# TRABD – TraB domain containing, Gallus gallus [A0A1D5NX84]

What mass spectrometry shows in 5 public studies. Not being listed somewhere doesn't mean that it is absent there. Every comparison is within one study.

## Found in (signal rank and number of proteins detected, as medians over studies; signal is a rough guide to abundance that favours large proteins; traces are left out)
* DT40 cells  #760 of 5100 (2 studies, 410 to 1100)
* midbrain  #1800 of 5800 (1 study)
* liver  #2200 of 5300 (1 study)
* bursa of Fabricius (Gallus gallus with Reticuloendotheliosis virus)  #2300 of 5600 (1 study)